Title: Rattus norvegicus Mtmr12, Myotubularin-related protein 12

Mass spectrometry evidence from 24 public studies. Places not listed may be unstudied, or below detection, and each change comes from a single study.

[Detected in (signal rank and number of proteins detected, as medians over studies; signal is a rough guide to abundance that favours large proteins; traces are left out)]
- lateral septum; rank 1200 of 3800 (1 study)
- frontal cortex; rank 2000 of 5800 (2 studies, 1800 to 2100)
- brain; rank 2500 of 5700 (2 studies, 2300 to 2700)
- cerebellum molecular layer; rank 2400 of 5100 (1 study)
- hippocampus; rank 2600 of 5200 (6 studies, 1400 to 3300)
- medial amygdala; rank 2700 of 4500 (1 study)
- kidney; rank 3500 of 7600 (2 studies, 3200 to 3800)
- spinal cord; rank 3400 of 7100 (1 study)
- cerebellar white matter; rank 2900 of 4900 (1 study)
- glomerulus; rank 3300 of 6200 (1 study)
- heart; rank 3200 of 5500 (2 studies, 3000 to 3400)
- NR8383 cells; rank 3500 of 6000 (1 study)
- kidney tubules; rank 3500 of 5900 (1 study)
- neurointermediate lobe of pituitary; rank 4200 of 7300 (2 studies, 4100 to 4300)
- bone marrow mesenchymal stromal cells; rank 5100 of 7300 (1 study)

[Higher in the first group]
- membrane-enriched fraction of rat L6 myoblast cell line differentiated into myotubes; 7-day myotubes vs undifferentiated myoblasts: 1.3× (n=3)

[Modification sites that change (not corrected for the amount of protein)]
- S602 phosphorylation (Q5FVM6): differentiated rat L6 myotubes; thapsigargin vs untreated: 2.2× higher (n=4)